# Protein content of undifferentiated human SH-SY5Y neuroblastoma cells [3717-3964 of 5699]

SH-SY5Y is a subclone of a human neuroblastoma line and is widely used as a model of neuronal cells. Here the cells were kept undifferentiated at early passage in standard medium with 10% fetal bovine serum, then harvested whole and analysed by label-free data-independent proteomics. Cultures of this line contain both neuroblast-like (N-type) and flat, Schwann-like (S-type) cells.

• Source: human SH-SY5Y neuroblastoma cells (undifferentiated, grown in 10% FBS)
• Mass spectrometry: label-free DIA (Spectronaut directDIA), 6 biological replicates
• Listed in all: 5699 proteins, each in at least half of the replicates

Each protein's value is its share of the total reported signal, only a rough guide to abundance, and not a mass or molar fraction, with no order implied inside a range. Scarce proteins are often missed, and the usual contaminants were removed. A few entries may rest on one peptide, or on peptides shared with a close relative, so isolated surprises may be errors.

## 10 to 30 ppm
• Acetoacetyl-CoA synthetase (AACS)
• ATP-binding cassette sub-family C member 4 (ABCC4)
• Actin-related protein 6 (ACTR6)
• Arf-GAP domain and FG repeat-containing protein 1 (AGFG1)
• AFG2-interacting ribosome maturation factor (AIRIM)
• A-kinase anchor protein 17A (AKAP17A)
• Serine/threonine-protein phosphatase 6 regulatory ankyrin repeat subunit A (ANKRD28)
• Serine/threonine-protein phosphatase 6 regulatory ankyrin repeat subunit C (ANKRD52)
• Methylthioribulose-1-phosphate dehydratase (APIP)
• MICOS complex subunit MIC27 (APOOL)
• Cotranscriptional regulator ARB2A (ARB2A)
• Brefeldin A-inhibited guanine nucleotide-exchange protein 2 (ARFGEF2)
• Arginase-2, mitochondrial (ARG2)
• Rho guanine nucleotide exchange factor 12 (ARHGEF12)
• AT-rich interactive domain-containing protein 4A (ARID4A)
• AT-rich interactive domain-containing protein 4B (ARID4B)
• Probable bifunctional dTTP/UTP pyrophosphatase/methyltransferase protein (ASMTL)
• Cyclic AMP-dependent transcription factor ATF-2 (ATF2)
• Atlastin-1 (ATL1)
• Atlastin-2 (ATL2)
• Endoplasmic reticulum transmembrane helix translocase (ATP13A1)
• Plasma membrane calcium-transporting ATPase 4 (ATP2B4)
• V-type proton ATPase subunit D (ATP6V1D)
• Copper-transporting ATPase 1 (ATP7A)
• Galactosylgalactosylxylosylprotein 3-beta-glucuronosyltransferase 3 (B3GAT3)
• Bargin (BARGIN)
• BEN domain-containing protein 5 (BEND5)
• BolA-like protein 1 (BOLA1)
• BLOC-1-related complex subunit 6 (BORCS6)
• Bisphosphoglycerate mutase (BPGM)
• Golgi-resident adenosine 3',5'-bisphosphate 3'-phosphatase (BPNT2)
• Breast cancer metastasis-suppressor 1 (BRMS1)
• TATA-binding protein-associated factor 172 (BTAF1)
• 18S rRNA (guanine-N(7))-methyltransferase (BUD23)
• Ashwin (C2orf49)
• UPF0461 protein C5orf24 (C5orf24)
• UPF0669 protein C6orf120 (C6orf120)
• Adenylyl cyclase-associated protein 2 (CAP2)
• Coiled-coil domain-containing protein 43 (CCDC43)
• G2/mitotic-specific cyclin-B2 (CCNB2)
• G1/S-specific cyclin-D1 (CCND1)
• Cell division cycle protein 27 homolog (CDC27)
• Serine/threonine-protein kinase MRCK beta (CDC42BPB)
• Centromere protein M (CENPM)
• Centrosomal protein 43 (CEP43)
• Centrin-3 (CETN3)
• Cilia- and flagella-associated protein 298 (CFAP298)
• Carbohydrate sulfotransferase 14 (CHST14)
• CAP-Gly domain-containing linker protein 2 (CLIP2)
• Bis(monoacylglycero)phosphate synthase CLN5 (CLN5)
• CCR4-NOT transcription complex subunit 10 (CNOT10)
• COMM domain-containing protein 4 (COMMD4)
• COMM domain-containing protein 9 (COMMD9)
• Ubiquinone biosynthesis O-methyltransferase, mitochondrial (COQ3)
• 2-methoxy-6-polyprenyl-1,4-benzoquinol methylase, mitochondrial (COQ5)
• Cytochrome c oxidase subunit 7B, mitochondrial (COX7B)
• Probable serine carboxypeptidase CPVL (CPVL)
• Carnitine O-acetyltransferase (CRAT)
• Quinone oxidoreductase-like protein 1 (CRYZL1)
• Casein kinase I isoform epsilon (CSNK1E)
• RNA polymerase II subunit A C-terminal domain phosphatase (CTDP1)
• Cystathionine gamma-lyase (CTH)
• NADH-cytochrome b5 reductase 1 (CYB5R1)
• DCN1-like protein 5 (DCUN1D5)
• Desumoylating isopeptidase 1 (DESI1)
• Deoxyguanosine kinase, mitochondrial (DGUOK)
• 2-oxoadipate dehydrogenase complex component E1 (DHTKD1)
• ATP-dependent RNA helicase DHX8 (DHX8)
• Dimethyladenosine transferase (DIMT1)
• Disks large-associated protein 4 (DLGAP4)
• DnaJ homolog subfamily C member 2 (DNAJC2)
• Dedicator of cytokinesis protein 9 (DOCK9)
• Protein DPCD (DPCD)
• Developmentally-regulated GTP-binding protein 2 (DRG2)
• tRNA-dihydrouridine(47) synthase [NAD(P)(+)]-like (DUS3L)
• Transmembrane 9 superfamily member (E9PSI1)
• Elongator complex protein 3 (ELP3)
• 3'-5' exoribonuclease 1 (ERI1)
• Epithelial splicing regulatory protein 2 (ESRP2)
• Peptidyl-prolyl cis-trans isomerase FKBP14 (FKBP14)
• Ferritin light chain (FTL)
• GRB2-associated and regulator of MAPK protein 1 (GAREM1)
• Intron Large complex component GCFC2 (GCFC2)
• Gem-associated protein 2 (GEMIN2)
• Protein GOLM2 (GOLM2)
• General transcription factor IIH subunit 2 (GTF2H2/GTF2H2C)
• PTB domain-containing engulfment adapter protein 1 (GULP1)
• Glycogenin-1 (GYG1)
• Glycogen [starch] synthase, muscle (GYS1)
• Very-long-chain (3R)-3-hydroxyacyl-CoA dehydratase 3 (HACD3)
• HEAT repeat-containing protein 3 (HEATR3)
• Insulin-like growth factor-binding protein-like 1 (IGFBPL1)
• Inner centromere protein (INCENP)
• Phosphatidylinositol 3,4,5-trisphosphate 5-phosphatase 2 (INPPL1)
• Integrator complex subunit 8 (INTS8)
• Interferon-stimulated 20 kDa exonuclease-like 2 (ISG20L2)
• Integrin alpha-2 (ITGA2)
• Intersectin-1 (ITSN1)
• Histone acetyltransferase KAT8 (KAT8)
• BTB/POZ domain-containing protein KCTD1 (KCTD1)
• Kinase D-interacting substrate of 220 kDa (KIDINS220)
• Kinesin-like protein KIF13B (KIF13B)
• Lethal(3)malignant brain tumor-like protein 2 (L3MBTL2)
• tRNA wybutosine-synthesizing protein 4 (LCMT2)
• Leucyl-cystinyl aminopeptidase (LNPEP)
• Lysophosphatidylcholine acyltransferase 1 (LPCAT1)
• Alpha-2-macroglobulin receptor-associated protein (LRPAP1)
• Leucine-rich repeat-containing protein 58 (LRRC58)
• Complex III assembly factor LYRM7 (LYRM7)
• m-AAA protease-interacting protein 1, mitochondrial (MAIP1)
• Beta-mannosidase (MANBA)
• MANSC domain-containing protein 1 (MANSC1)
• Mediator of RNA polymerase II transcription subunit 21 (MED21)
• Mediator of RNA polymerase II transcription subunit 23 (MED23)
• Mediator of RNA polymerase II transcription subunit 28 (MED28)
• Homeobox protein Meis1 (MEIS1)
• Methyltransferase-like 26 (METTL26)
• tRNA N(3)-cytidine methyltransferase METTL2B (METTL2B)
• Transport and Golgi organization protein 1 homolog (MIA3)
• Matrix metalloproteinase-15 (MMP15)
• Molybdopterin synthase sulfur carrier subunit (MOCS2)
• M-phase phosphoprotein 6 (MPHOSPH6)
• Large ribosomal subunit protein bL20m (MRPL20)
• Small ribosomal subunit protein uS14m (MRPS14)
• Small ribosomal subunit protein bS21m (MRPS21)
• Small ribosomal subunit protein mS31 (MRPS31)
• Small ribosomal subunit protein mS34 (MRPS34)
• Small ribosomal subunit protein uS9m (MRPS9)
• Nibrin (NBN)
• Condensin-2 complex subunit G2 (NCAPG2)
• NADH dehydrogenase [ubiquinone] 1 alpha subcomplex assembly factor 4 (NDUFAF4)
• NADH dehydrogenase [ubiquinone] 1 subunit C1, mitochondrial (NDUFC1)
• NF-kappa-B-repressing factor (NKRF)
• Nucleoside diphosphate kinase 3 (NME3)
• Nucleolar protein 3 (NOL3)
• H/ACA ribonucleoprotein complex subunit 3 (NOP10)
• Nuclear receptor subfamily 2 group C member 2 (NR2C2)
• FMR1-interacting protein NUFIP2 (NUFIP2)
• Nucleoredoxin (NXN)
• Protein odr-4 homolog (ODR4)
• Origin recognition complex subunit 4 (ORC4)
• Deubiquitinase OTUD6B (OTUD6B)
• Sister chromatid cohesion protein PDS5 homolog B (PDS5B)
• Retrotransposon-derived protein PEG10 (PEG10)
• PHD finger protein 21A (PHF21A)
• Pleckstrin homology-like domain family B member 1 (PHLDB1)
• Phytanoyl-CoA dioxygenase, peroxisomal (PHYH)
• E3 SUMO-protein ligase PIAS2 (PIAS2)
• GPI-anchor transamidase component PIGT (PIGT)
• Phosphoinositide 3-kinase regulatory subunit 4 (PIK3R4)
• Cytoplasmic phosphatidylinositol transfer protein 1 (PITPNC1)
• Lysosomal phospholipase A and acyltransferase (PLA2G15)
• Paraneoplastic antigen Ma1 (PNMA1)
• DNA polymerase beta (POLB)
• DNA-directed RNA polymerase I subunit RPA12 (POLR1H)
• DNA-directed RNA polymerase II subunit GRINL1A, isoforms 4/5 (POLR2M)
• DNA-directed RNA polymerase III subunit RPC3 (POLR3C)
• DNA-directed RNA polymerase, mitochondrial (POLRMT)
• Serine/threonine-protein phosphatase 6 regulatory subunit 2 (PPP6R2)
• Protein regulator of cytokinesis 1 (PRC1)
• Pre-mRNA-splicing factor 18 (PRPF18)
• Tyrosine-protein phosphatase non-receptor type 12 (PTPN12)
• Pumilio homolog 3 (PUM3)
• Sulfhydryl oxidase 2 (QSOX2)
• Ras-related protein Rab-33A (RAB33A)
• Rab5 GDP/GTP exchange factor (RABGEF1)
• Rabenosyn-5 (RBSN)
• Rho-related GTP-binding protein RhoC (RHOC)
• Mitochondrial Rho GTPase 1 (RHOT1)
• Ribonuclease H2 subunit B (RNASEH2B)
• E3 ubiquitin-protein ligase RNF14 (RNF14)
• E3 ubiquitin-protein ligase RNF213 (RNF213)
• Retinitis pigmentosa 9 protein (RP9)
• RNA polymerase II-associated protein 1 (RPAP1)
• Serine/Arginine-related protein 53 (RSRC1)
• Sterile alpha motif domain-containing protein 1 (SAMD1)
• Protein SCO1 homolog, mitochondrial (SCO1)
• Secernin-2 (SCRN2)
• Histone-lysine N-methyltransferase SETD2 (SETD2)
• Actin-histidine N-methyltransferase (SETD3)
• Vesicle transport protein SFT2B (SFT2D2)
• SH3 domain-binding glutamic acid-rich-like protein 2 (SH3BGRL2)
• Leucine-rich repeat protein SHOC-2 (SHOC2)
• Shootin-1 (SHTN1)
• Sialate O-acetylesterase (SIAE)
• Signal-induced proliferation-associated 1-like protein 1 (SIPA1L1)
• NAD-dependent protein deacetylase sirtuin-1 (SIRT1)
• NAD-dependent protein deacetylase sirtuin-3, mitochondrial (SIRT3)
• Tricarboxylate transport protein, mitochondrial (SLC25A1)
• Mitochondrial carnitine/acylcarnitine carrier protein (SLC25A20)
• Equilibrative nucleoside transporter 1 (SLC29A1)
• Proton-coupled zinc antiporter SLC30A1 (SLC30A1)
• Zinc transporter 7 (SLC30A7)
• Stromal membrane-associated protein 2 (SMAP2)
• Nonsense-mediated mRNA decay factor SMG9 (SMG9)
• Synaptosomal-associated protein 23 (SNAP23)
• Sorting nexin-17 (SNX17)
• Sperm-associated antigen 5 (SPAG5)
• Protein Spindly (SPDL1)
• Serine/arginine-rich splicing factor 8 (SRSF8)
• Serine/threonine-protein kinase 11-interacting protein (STK11IP)
• Syntaxin-4 (STX4)
• Cytochrome c oxidase assembly protein COX16 homolog, mitochondrial (SYNJ2BP-COX16)
• Transcription initiation factor TFIID subunit 6 (TAF6)
• Serine/threonine-protein kinase TAO1 (TAOK1)
• Transcription factor 12 (TCF12)
• tRNA (32-2'-O)-methyltransferase regulator THADA (THADA)
• THAP domain-containing protein 11 (THAP11)
• Transmembrane protein 179B (TMEM179B)
• Transmembrane protein 192 (TMEM192)
• Transmembrane protein 70, mitochondrial (TMEM70)
• Toll-interacting protein (TOLLIP)
• Mitochondrial import receptor subunit TOM5 homolog (TOMM5)
• TRIO and F-actin-binding protein (TRIOBP)
• Telomerase RNA component interacting RNase (TRIR)
• Tetraspanin-18 (TSPAN18)
• Thioredoxin reductase 2, mitochondrial (TXNRD2)
• Ubiquitin conjugation factor E4 B (UBE4B)
• Ubiquitin-like protein 7 (UBL7)
• UBX domain-containing protein 6 (UBXN6)
• Protein unc-13 homolog D (UNC13D)
• Ubiquinol-cytochrome-c reductase complex assembly factor 3 (UQCC3)
• Ubiquitin carboxyl-terminal hydrolase 19 (USP19)
• Ubiquitin carboxyl-terminal hydrolase 8 (USP8)
• Vasorin (VASN)
• Deubiquitinating protein VCPIP1 (VCPIP1)
• Spermatogenesis-defective protein 39 homolog (VIPAS39)
• Protein virilizer homolog (VIRMA)
• Vacuolar ATPase assembly protein VMA22 (VMA22)
• Vacuolar protein sorting-associated protein 41 homolog (VPS41)
• Vacuolar protein sorting-associated protein 53 homolog (VPS53)
• von Willebrand factor A domain-containing protein 8 (VWA8)
• WW domain-containing adapter protein with coiled-coil (WAC)
• Wings apart-like protein homolog (WAPL)
• Actin-binding protein WASF1 (WASF1)
• WASH complex subunit 5 (WASHC5)
• WD repeat and FYVE domain-containing protein 1 (WDFY1)
• WD repeat-containing protein 47 (WDR47)
• WD repeat-containing protein 54 (WDR54)
• WD repeat-containing protein 55 (WDR55)
• Protein Wiz (WIZ)
• Telomerase Cajal body protein 1 (WRAP53)
• Protein archease (ZBTB8OS)
• Zinc finger E-box-binding homeobox 2 (ZEB2)
• Zinc finger FYVE domain-containing protein 1 (ZFYVE1)
• Zinc finger protein 24 (ZNF24)
• Zinc finger protein 280C (ZNF280C)
• Zinc finger protein 609 (ZNF609)